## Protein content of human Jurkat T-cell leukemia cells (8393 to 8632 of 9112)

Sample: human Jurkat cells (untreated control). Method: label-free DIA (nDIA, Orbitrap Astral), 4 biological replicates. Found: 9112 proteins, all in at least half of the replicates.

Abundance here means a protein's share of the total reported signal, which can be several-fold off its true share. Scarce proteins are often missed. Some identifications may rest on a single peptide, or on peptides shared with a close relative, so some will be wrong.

| gene | protein id | protein name | amount (ppm) | seen in |
| --- | --- | --- | --- | --- |
| ZNF3 | P17036 | Zinc finger protein 3 | 2 | 4/4 |
| ZNF236 | Q9UL36 | Zinc finger protein 236 | 2 | 4/4 |
| AXIN1 | O15169 | Axin-1 | 2 | 4/4 |
| ZNF566 | Q969W8 | Zinc finger protein 566 | 2 | 4/4 |
| DGCR6 | Q14129 | Protein DGCR6 | 2 | 4/4 |
| FASTK | Q14296 | Fas-activated serine/threonine kinase | 2 | 4/4 |
| ZNF107 | Q9UII5 | Zinc finger protein 107 | 2 | 4/4 |
| VWA5A | O00534 | von Willebrand factor A domain-containing protein 5A | 2 | 4/4 |
| ADCK2 | Q7Z695 | Uncharacterized aarF domain-containing protein kinase 2 | 2 | 4/4 |
| TSPAN2 | O60636 | Tetraspanin-2 | 2 | 4/4 |
| RWDD3 | Q9Y3V2 | RWD domain-containing protein 3 | 2 | 4/4 |
| ABHD18 | Q0P651 | Protein ABHD18 | 2 | 4/4 |
| UNC13C | Q8NB66 | Protein unc-13 homolog C | 2 | 3/4 |
| TXNDC11 | Q6PKC3 | Thioredoxin domain-containing protein 11 | 2 | 4/4 |
| FUZ | Q9BT04 | Protein fuzzy homolog | 2 | 4/4 |
| DUSP14 | O95147 | Dual specificity protein phosphatase 14 | 2 | 4/4 |
| RHOH | Q15669 | Rho-related GTP-binding protein RhoH | 2 | 4/4 |
| MED12L | Q86YW9 | Mediator of RNA polymerase II transcription subunit 12-like protein | 2 | 4/4 |
| IGF1R | P08069 | Insulin-like growth factor 1 receptor | 2 | 4/4 |
| CAMSAP2 | Q08AD1 | Calmodulin-regulated spectrin-associated protein 2 | 2 | 3/4 |
| DCAF8L2 | P0C7V8 | DDB1- and CUL4-associated factor 8-like protein 2 | 2 | 4/4 |
| BSN | Q9UPA5 | Protein bassoon | 2 | 4/4 |
| OCC1 | Q8TAD7 | Overexpressed in colon carcinoma 1 protein | 2 | 4/4 |
| S100PBP | Q96BU1 | S100P-binding protein | 2 | 4/4 |
| KLHL36 | Q8N4N3 | Kelch-like protein 36 | 2 | 4/4 |
| PNMA8A | Q86V59 | Paraneoplastic antigen-like protein 8A | 2 | 4/4 |
| LRFN4 | Q6PJG9 | Leucine-rich repeat and fibronectin type-III domain-containing protein 4 | 2 | 4/4 |
| TMEM183A | Q8IXX5 | Transmembrane protein 183A | 2 | 4/4 |
| PHKG1 | Q16816 | Phosphorylase b kinase gamma catalytic chain, skeletal muscle/heart isoform | 2 | 4/4 |
| EML6 | Q6ZMW3 | Echinoderm microtubule-associated protein-like 6 | 2 | 4/4 |
| B4GALT5 | O43286 | Beta-1,4-galactosyltransferase 5 | 2 | 4/4 |
| PLCD1 | P51178 | 1-phosphatidylinositol 4,5-bisphosphate phosphodiesterase delta-1 | 2 | 4/4 |
| FGFR4 | P22455 | Fibroblast growth factor receptor 4 | 2 | 4/4 |
| APBA3 | O96018 | Amyloid-beta A4 precursor protein-binding family A member 3 | 2 | 4/4 |
| PTP4A1 | Q93096 | Protein tyrosine phosphatase type IVA 1 | 2 | 4/4 |
| SREK1IP1 | Q8N9Q2 | Protein SREK1IP1 | 2 | 4/4 |
| RFESD | Q8TAC1 | Rieske domain-containing protein | 2 | 4/4 |
| PGAP1 | Q75T13 | GPI inositol-deacylase | 2 | 4/4 |
| MSH5 | O43196 | MutS protein homolog 5 | 2 | 4/4 |
| ZNF57 | Q68EA5 | Zinc finger protein 57 | 2 | 4/4 |
| MIDN | Q504T8 | Midnolin | 2 | 4/4 |
| CPLANE1 | Q9H799 | Ciliogenesis and planar polarity effector 1 | 2 | 3/4 |
| CCDC120 | Q96HB5 | Coiled-coil domain-containing protein 120 | 2 | 4/4 |
| SESTD1 | Q86VW0 | SEC14 domain and spectrin repeat-containing protein 1 | 2 | 4/4 |
| SLC25A26 | Q70HW3 | Mitochondrial S-adenosylmethionine carrier protein | 2 | 4/4 |
| JOSD2 | Q8TAC2 | Josephin-2 | 1.9 | 4/4 |
| SLC25A14 | O95258 | Brain mitochondrial carrier protein 1 | 1.9 | 4/4 |
| ADCK5 | Q3MIX3 | Uncharacterized aarF domain-containing protein kinase 5 | 1.9 | 4/4 |
| NUDT14 | O95848 | Uridine diphosphate glucose pyrophosphatase NUDT14 | 1.9 | 4/4 |
| DCLK1 | O15075 | Serine/threonine-protein kinase DCLK1 | 1.9 | 2/4 |
| PIGQ | Q9BRB3 | Phosphatidylinositol N-acetylglucosaminyltransferase subunit Q | 1.9 | 4/4 |
| RASSF3 | Q86WH2 | Ras association domain-containing protein 3 | 1.9 | 4/4 |
| GPCPD1 | Q9NPB8 | Glycerophosphocholine phosphodiesterase GPCPD1 | 1.9 | 4/4 |
| PPRC1 | Q5VV67 | Peroxisome proliferator-activated receptor gamma coactivator-related protein 1 | 1.9 | 4/4 |
| RNF115 | Q9Y4L5 | E3 ubiquitin-protein ligase RNF115 | 1.9 | 4/4 |
| DEPDC5 | O75140 | GATOR1 complex protein DEPDC5 | 1.9 | 4/4 |
| CCDC15 | Q0P6D6 | Coiled-coil domain-containing protein 15 | 1.9 | 4/4 |
| TM6SF1 | Q9BZW5 | Transmembrane 6 superfamily member 1 | 1.9 | 4/4 |
| BICDL1 | Q6ZP65 | BICD family-like cargo adapter 1 | 1.9 | 4/4 |
| SCLT1 | Q96NL6 | Sodium channel and clathrin linker 1 | 1.9 | 4/4 |
| LRRC38 | Q5VT99 | Leucine-rich repeat-containing protein 38 | 1.9 | 4/4 |
| SPACA9 | Q96E40 | Sperm acrosome-associated protein 9 | 1.9 | 4/4 |
| NIPAL3 | Q6P499 | NIPA-like protein 3 | 1.9 | 4/4 |
| LRP5 | O75197 | Low-density lipoprotein receptor-related protein 5 | 1.9 | 4/4 |
| CCDC61 | Q9Y6R9 | Centrosomal protein CCDC61 | 1.9 | 4/4 |
| EEIG1 | Q5T9C2 | Early estrogen-induced gene 1 protein | 1.9 | 4/4 |
| FKRP | Q9H9S5 | Ribitol 5-phosphate transferase FKRP | 1.9 | 4/4 |
| TRGC2 | P03986 | T cell receptor gamma constant 2 | 1.9 | 4/4 |
| TMC8 | Q8IU68 | Transmembrane channel-like protein 8 | 1.9 | 4/4 |
| UHMK1 | Q8TAS1 | Serine/threonine-protein kinase Kist | 1.9 | 4/4 |
| PHLPP2 | Q6ZVD8 | PH domain leucine-rich repeat-containing protein phosphatase 2 | 1.9 | 4/4 |
| MAGEH1 | Q9H213 | Melanoma-associated antigen H1 | 1.9 | 4/4 |
| SLX4 | Q8IY92 | Structure-specific endonuclease subunit SLX4 | 1.9 | 4/4 |
| TGFBR2 | P37173 | TGF-beta receptor type-2 | 1.9 | 4/4 |
| ZNF688 | P0C7X2 | Zinc finger protein 688 | 1.9 | 4/4 |
| SH3BP2 | P78314 | SH3 domain-binding protein 2 | 1.9 | 4/4 |
| PROSER3 | Q2NL68 | Proline and serine-rich protein 3 | 1.9 | 4/4 |
| SPIDR | Q14159 | DNA repair-scaffolding protein | 1.9 | 4/4 |
| MICB | Q29980 | MHC class I polypeptide-related sequence B | 1.9 | 4/4 |
| TRIM22 | Q8IYM9 | E3 ubiquitin-protein ligase TRIM22 | 1.9 | 3/4 |
| ZNF142 | P52746 | Zinc finger protein 142 | 1.9 | 4/4 |
| ARSG | Q96EG1 | Arylsulfatase G | 1.9 | 3/4 |
| PLK4 | O00444 | Serine/threonine-protein kinase PLK4 | 1.9 | 4/4 |
| PPP1R12B | O60237 | Protein phosphatase 1 regulatory subunit 12B | 1.9 | 4/4 |
| DGCR2 | P98153 | Integral membrane protein DGCR2/IDD | 1.9 | 4/4 |
| ZSWIM3 | Q96MP5 | Zinc finger SWIM domain-containing protein 3 | 1.9 | 4/4 |
| ABHD14A | Q9BUJ0 | Protein ABHD14A | 1.9 | 4/4 |
| ADAM22 | Q9P0K1 | Disintegrin and metalloproteinase domain-containing protein 22 | 1.9 | 4/4 |
| SLC50A1 | Q9BRV3 | Sugar transporter SWEET1 | 1.9 | 4/4 |
| WHAMM | Q8TF30 | WASP homolog-associated protein with actin, membranes and microtubules | 1.9 | 4/4 |
| NEFL | P07196 | Neurofilament light polypeptide | 1.9 | 4/4 |
| DLL1 | O00548 | Delta-like protein 1 | 1.9 | 4/4 |
| ANTXR2 | P58335 | Anthrax toxin receptor 2 | 1.9 | 4/4 |
| TRO | Q12816 | Trophinin | 1.9 | 4/4 |
| UBXN2B | Q14CS0 | UBX domain-containing protein 2B | 1.9 | 4/4 |
| CEP57L1 | Q8IYX8 | Centrosomal protein CEP57L1 | 1.8 | 4/4 |
| ZSCAN29 | Q8IWY8 | Zinc finger and SCAN domain-containing protein 29 | 1.8 | 4/4 |
| ZMYND19 | Q96E35 | Zinc finger MYND domain-containing protein 19 | 1.8 | 4/4 |
| PRELID3B | Q9Y3B1 | PRELI domain containing protein 3B | 1.8 | 4/4 |
| SSH1 | Q8WYL5 | Protein phosphatase Slingshot homolog 1 | 1.8 | 4/4 |
| EGLN2 | Q96KS0 | Prolyl hydroxylase EGLN2 | 1.8 | 4/4 |
| ICA1L | Q8NDH6 | Islet cell autoantigen 1-like protein | 1.8 | 4/4 |
| CCDC82 | Q8N4S0 | Coiled-coil domain-containing protein 82 | 1.8 | 4/4 |
| GPSM2 | P81274 | G-protein-signaling modulator 2 | 1.8 | 4/4 |
| MIIP | Q5JXC2 | Migration and invasion-inhibitory protein | 1.8 | 4/4 |
| TMEM147 | Q9BVK8 | BOS complex subunit TMEM147 | 1.8 | 4/4 |
| BEND5 | Q7L4P6 | BEN domain-containing protein 5 | 1.8 | 4/4 |
| FAM13B | Q9NYF5 | Protein FAM13B | 1.8 | 4/4 |
| SPRED2 | Q7Z698 | Sprouty-related, EVH1 domain-containing protein 2 | 1.8 | 4/4 |
| MOSPD1 | Q9UJG1 | Motile sperm domain-containing protein 1 | 1.8 | 4/4 |
| TEPSIN | Q96N21 | AP-4 complex accessory subunit Tepsin | 1.8 | 4/4 |
| IDNK | Q5T6J7 | Probable gluconokinase | 1.8 | 4/4 |
| ZNF589 | Q86UQ0 | Zinc finger protein 589 | 1.8 | 4/4 |
| USP51 | Q70EK9 | Ubiquitin carboxyl-terminal hydrolase 51 | 1.8 | 4/4 |
| MYCN | P04198 | N-myc proto-oncogene protein | 1.8 | 4/4 |
| SYN1 | P17600 | Synapsin-1 | 1.8 | 4/4 |
| CLSTN3 | Q9BQT9 | Calsyntenin-3 | 1.8 | 4/4 |
| ZNF746 | Q6NUN9 | Zinc finger protein 746 | 1.8 | 4/4 |
| ZNF224 | Q9NZL3 | Zinc finger protein 224 | 1.8 | 4/4 |
| LATS2 | Q9NRM7 | Serine/threonine-protein kinase LATS2 | 1.8 | 4/4 |
| MYO7B | Q6PIF6 | Unconventional myosin-VIIb | 1.8 | 4/4 |
| TXLNGY | Q9BZA5 | Putative gamma-taxilin 2 | 1.8 | 4/4 |
| PRR5 | P85299 | Proline-rich protein 5 | 1.8 | 4/4 |
| CGREF1 | Q99674 | Cell growth regulator with EF hand domain protein 1 | 1.8 | 4/4 |
| MTRFR | Q9H3J6 | Mitochondrial translation release factor in rescue | 1.8 | 4/4 |
| EOLA1 | Q8TE69 | Protein EOLA1 | 1.8 | 4/4 |
| C4orf46 | Q504U0 | Renal cancer differentiation gene 1 protein | 1.8 | 4/4 |
| SOCS7 | O14512 | Suppressor of cytokine signaling 7 | 1.8 | 4/4 |
| AGO4 | Q9HCK5 | Protein argonaute-4 | 1.8 | 4/4 |
| CHN2 | P52757 | Beta-chimaerin | 1.8 | 4/4 |
| PLXND1 | Q9Y4D7 | Plexin-D1 | 1.8 | 4/4 |
| ZNF14 | P17017 | Zinc finger protein 14 | 1.8 | 4/4 |
| N4BP2L2 | Q92802 | NEDD4-binding protein 2-like 2 | 1.8 | 4/4 |
| ZMYM5 | Q9UJ78 | Zinc finger MYM-type protein 5 | 1.8 | 4/4 |
| CYP8B1 | Q9UNU6 | 7-alpha-hydroxycholest-4-en-3-one 12-alpha-hydroxylase | 1.8 | 4/4 |
| TRMT2B | Q96GJ1 | tRNA (uracil-5-)-methyltransferase homolog B | 1.8 | 4/4 |
| PCNX1 | Q96RV3 | Pecanex-like protein 1 | 1.8 | 4/4 |
| SEL1L3 | Q68CR1 | Protein sel-1 homolog 3 | 1.7 | 4/4 |
| AEN | Q8WTP8 | Apoptosis-enhancing nuclease | 1.7 | 4/4 |
| OTUD3 | Q5T2D3 | OTU domain-containing protein 3 | 1.7 | 3/4 |
| CHD5 | Q8TDI0 | Chromodomain-helicase-DNA-binding protein 5 | 1.7 | 4/4 |
| MFAP4 | P55083 | Microfibril-associated glycoprotein 4 | 1.7 | 4/4 |
| KPNA7 | A9QM74 | Importin subunit alpha-8 | 1.7 | 4/4 |
| SNX25 | Q9H3E2 | Sorting nexin-25 | 1.7 | 4/4 |
| ZXDB | P98169 | Zinc finger X-linked protein ZXDB | 1.7 | 4/4 |
| ZBTB25 | P24278 | Zinc finger and BTB domain-containing protein 25 | 1.7 | 4/4 |
| CEP89 | Q96ST8 | Centrosomal protein of 89 kDa | 1.7 | 4/4 |
| MYL4 | P12829 | Myosin light chain 4 | 1.7 | 4/4 |
| ZFP1 | Q6P2D0 | Zinc finger protein 1 homolog | 1.7 | 4/4 |
| ARAP2 | Q8WZ64 | Arf-GAP with Rho-GAP domain, ANK repeat and PH domain-containing protein 2 | 1.7 | 4/4 |
| CD1D | P15813 | Antigen-presenting glycoprotein CD1d | 1.7 | 4/4 |
| NDUFAF8 | A1L188 | NADH dehydrogenase [ubiquinone] 1 alpha subcomplex assembly factor 8 | 1.7 | 4/4 |
| BIK | Q13323 | Bcl-2-interacting killer | 1.7 | 4/4 |
| IPPK | Q9H8X2 | Inositol-pentakisphosphate 2-kinase | 1.7 | 4/4 |
| KIF3C | O14782 | Kinesin-like protein KIF3C | 1.7 | 4/4 |
| ZSWIM7 | Q19AV6 | Zinc finger SWIM domain-containing protein 7 | 1.7 | 3/4 |
| ZFP14 | Q9HCL3 | Zinc finger protein 14 homolog | 1.7 | 4/4 |
| ZNF564 | Q8TBZ8 | Zinc finger protein 564 | 1.7 | 4/4 |
| KMT5A | Q9NQR1 | N-lysine methyltransferase KMT5A | 1.7 | 4/4 |
| ZNF581 | Q9P0T4 | Zinc finger protein 581 | 1.7 | 4/4 |
| MSANTD4 | Q8NCY6 | Myb/SANT-like DNA-binding domain-containing protein 4 | 1.7 | 4/4 |
| MINDY4 | Q4G0A6 | Probable ubiquitin carboxyl-terminal hydrolase MINDY-4 | 1.7 | 4/4 |
| KLHL8 | Q9P2G9 | Kelch-like protein 8 | 1.7 | 4/4 |
| PXYLP1 | Q8TE99 | 2-phosphoxylose phosphatase 1 | 1.7 | 4/4 |
| TIAM1 | Q13009 | Rho guanine nucleotide exchange factor TIAM1 | 1.7 | 4/4 |
| OGN | P20774 | Mimecan | 1.7 | 4/4 |
| TANC1 | Q9C0D5 | Protein TANC1 | 1.7 | 4/4 |
| SLC4A8 | Q2Y0W8 | Electroneutral sodium bicarbonate exchanger 1 | 1.7 | 4/4 |
| ZKSCAN3 | Q9BRR0 | Zinc finger protein with KRAB and SCAN domains 3 | 1.7 | 4/4 |
| C1orf43 | Q9BWL3 | Protein C1orf43 | 1.7 | 4/4 |
| TPGS2 | Q68CL5 | Tubulin polyglutamylase complex subunit 2 | 1.7 | 4/4 |
| N4BP2L1 | Q5TBK1 | NEDD4-binding protein 2-like 1 | 1.7 | 4/4 |
| SFMBT2 | Q5VUG0 | Scm-like with four MBT domains protein 2 | 1.7 | 4/4 |
| FAM53B | Q14153 | Protein FAM53B | 1.7 | 4/4 |
| ELOVL2 | Q9NXB9 | Very long chain fatty acid elongase 2 | 1.7 | 3/4 |
| DCD | P81605 | Dermcidin | 1.7 | 4/4 |
| UBALD2 | Q8IYN6 | UBA-like domain-containing protein 2 | 1.7 | 4/4 |
| UVSSA | Q2YD98 | UV-stimulated scaffold protein A | 1.7 | 4/4 |
| PARD6A | Q9NPB6 | Partitioning defective 6 homolog alpha | 1.7 | 4/4 |
| ABCC10 | Q5T3U5 | ATP-binding cassette sub-family C member 10 | 1.7 | 4/4 |
| ZNF776 | Q68DI1 | Zinc finger protein 776 | 1.7 | 4/4 |
| LST1 | O00453 | Leukocyte-specific transcript 1 protein | 1.7 | 4/4 |
| TSC22D2 | O75157 | TSC22 domain family protein 2 | 1.7 | 4/4 |
| EOMES | O95936 | Eomesodermin homolog | 1.7 | 4/4 |
| ROBO3 | Q96MS0 | Roundabout homolog 3 | 1.7 | 4/4 |
| ZNF263 | O14978 | Zinc finger protein 263 | 1.7 | 4/4 |
| ZNF341 | Q9BYN7 | Zinc finger protein 341 | 1.7 | 4/4 |
| LRRC46 | Q96FV0 | Leucine-rich repeat-containing protein 46 | 1.7 | 4/4 |
| MBNL2 | Q5VZF2 | Muscleblind-like protein 2 | 1.7 | 4/4 |
| ITGB7 | P26010 | Integrin beta-7 | 1.7 | 4/4 |
| RARA | P10276 | Retinoic acid receptor alpha | 1.7 | 4/4 |
| CCNG1 | P51959 | Cyclin-G1 | 1.7 | 4/4 |
| FBXL14 | Q8N1E6 | F-box/LRR-repeat protein 14 | 1.6 | 4/4 |
| ZHX1-C8orf76 | Q96EF9 | Zinc fingers and homeoboxes protein 1, isoform 2 | 1.6 | 4/4 |
| FBXL4 | Q9UKA2 | F-box/LRR-repeat protein 4 | 1.6 | 4/4 |
| ZXDC | Q2QGD7 | Zinc finger protein ZXDC | 1.6 | 4/4 |
| TBCCD1 | Q9NVR7 | TBCC domain-containing protein 1 | 1.6 | 4/4 |
| NCS1 | P62166 | Neuronal calcium sensor 1 | 1.6 | 4/4 |
| PLD2 | O14939 | Phospholipase D2 | 1.6 | 4/4 |
| MAST1 | Q9Y2H9 | Microtubule-associated serine/threonine-protein kinase 1 | 1.6 | 4/4 |
| CDK19 | Q9BWU1 | Cyclin-dependent kinase 19 | 1.6 | 4/4 |
| SLC66A2 | Q8N2U9 | Solute carrier family 66 member 2 | 1.6 | 4/4 |
| DIXDC1 | Q155Q3 | Dixin | 1.6 | 4/4 |
| SLC39A1 | Q9NY26 | Zinc transporter ZIP1 | 1.6 | 4/4 |
| SRGAP3 | O43295 | SLIT-ROBO Rho GTPase-activating protein 3 | 1.6 | 4/4 |
| NRBP2 | Q9NSY0 | Nuclear receptor-binding protein 2 | 1.6 | 4/4 |
| AHI1 | Q8N157 | Jouberin | 1.6 | 4/4 |
| MFSD14B | Q5SR56 | Hippocampus abundant transcript-like protein 1 | 1.6 | 4/4 |
| TRIM8 | Q9BZR9 | E3 ubiquitin-protein ligase TRIM8 | 1.6 | 4/4 |
| ADAMTS17 | Q8TE56 | A disintegrin and metalloproteinase with thrombospondin motifs 17 | 1.6 | 4/4 |
| KLHL20 | Q9Y2M5 | Kelch-like protein 20 | 1.6 | 4/4 |
| STRADB | Q9C0K7 | STE20-related kinase adapter protein beta | 1.6 | 4/4 |
| SH3BP5 | O60239 | SH3 domain-binding protein 5 | 1.6 | 4/4 |
| DGCR6L | Q9BY27 | Protein DGCR6L | 1.6 | 4/4 |
| KCTD13 | Q8WZ19 | BTB/POZ domain-containing adapter for CUL3-mediated RhoA degradation protein 1 | 1.6 | 4/4 |
| NAIF1 | Q69YI7 | Nuclear apoptosis-inducing factor 1 | 1.6 | 4/4 |
| ZBTB3 | Q9H5J0 | Zinc finger and BTB domain-containing protein 3 | 1.6 | 4/4 |
| ROPN1L | Q96C74 | Ropporin-1-like protein | 1.6 | 4/4 |
| ZEB2 | O60315 | Zinc finger E-box-binding homeobox 2 | 1.6 | 4/4 |
| HBQ1 | P09105 | Hemoglobin subunit theta-1 | 1.6 | 4/4 |
| KLHL15 | Q96M94 | Kelch-like protein 15 | 1.6 | 4/4 |
| ZNF319 | Q9P2F9 | Zinc finger protein 319 | 1.6 | 4/4 |
| PPM1M | Q96MI6 | Protein phosphatase 1M | 1.6 | 4/4 |
| ZDHHC7 | Q9NXF8 | Palmitoyltransferase ZDHHC7 | 1.6 | 4/4 |
| ZNF417 | Q8TAU3 | Zinc finger protein 417 | 1.6 | 4/4 |
| PPP1R15B | Q5SWA1 | Protein phosphatase 1 regulatory subunit 15B | 1.6 | 4/4 |
| TRIM39 | Q9HCM9 | E3 ubiquitin-protein ligase TRIM39 | 1.6 | 4/4 |
| TRGV8 | A0A0C4DH27 | T cell receptor gamma variable 8 | 1.6 | 3/4 |
| NFKBIL1 | Q9UBC1 | NF-kappa-B inhibitor-like protein 1 | 1.6 | 4/4 |
| REV1 | Q9UBZ9 | DNA repair protein REV1 | 1.6 | 3/4 |
| GK2 | Q14410 | Glycerol kinase 2 | 1.6 | 4/4 |
| IL27RA | Q6UWB1 | Interleukin-27 receptor subunit alpha | 1.6 | 4/4 |
| FAN1 | Q9Y2M0 | Fanconi-associated nuclease 1 | 1.6 | 4/4 |
| SOX4 | Q06945 | Transcription factor SOX-4 | 1.6 | 4/4 |
| ZNF791 | Q3KP31 | Zinc finger protein 791 | 1.6 | 4/4 |
| GINM1 | Q9NU53 | Glycoprotein integral membrane protein 1 | 1.6 | 4/4 |
| CIPC | Q9C0C6 | CLOCK-interacting pacemaker | 1.6 | 4/4 |
| ZNF7 | P17097 | Zinc finger protein 7 | 1.6 | 4/4 |
| TMEM38A | Q9H6F2 | Trimeric intracellular cation channel type A | 1.6 | 4/4 |
| ANKRD20A2P/ANKRD20A1/ANKRD20A3P | Q5SQ80 | Putative ankyrin repeat domain-containing protein 20A2 | 1.6 | 4/4 |